== Drosophila melanogaster ND-B18 (NADH dehydrogenase [ubiquinone] 1 beta subcomplex subunit 7) ==

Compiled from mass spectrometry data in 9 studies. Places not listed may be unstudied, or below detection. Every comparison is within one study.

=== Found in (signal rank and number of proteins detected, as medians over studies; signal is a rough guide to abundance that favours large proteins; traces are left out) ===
• flight muscle  no. 490 of 2200 (1 study)
• prepupa  no. 1600 of 6900 (1 study)
• head  no. 1800 of 5300 (3 studies, 1700 to 2800)
• testis  no. 3000 of 5700 (1 study)

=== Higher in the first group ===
• heterozygous atg2 mutation vs mtDNA mutator alone, in whole third instar Drosophila melanogaster larvae: 1.6x (n=4)
• heterozygous tim14 mutation vs mtDNA mutator alone, in whole third instar Drosophila melanogaster larvae: 2.1x (n=4)

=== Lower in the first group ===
• P. entomophila infection (6 h) vs uninfected, in dissected guts of adult male Drosophila melanogaster: 1.6x (n=5)
• P. entomophila infection (16 h) vs uninfected, in dissected guts of adult male Drosophila melanogaster: 1.6x (n=5)
• P. entomophila infection (16 h) vs uninfected, in dissected guts of adult female Drosophila melanogaster: 1.7x (n=5)
• salm knockdown vs wild type, in indirect flight muscles of adult Drosophila melanogaster: 2.7x (n=2)
• POLγ exonuclease-deficient mtDNA mutator vs tamas wild-type control, in whole third instar Drosophila melanogaster larvae: 3.4x (n=4)
• Lsp2 knockdown vs control, in Drosophila melanogaster prepupae: 1.7x (n=6)

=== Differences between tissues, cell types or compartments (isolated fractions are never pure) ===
• jump muscle vs flight muscle, in Drosophila melanogaster: 10x lower (n=2)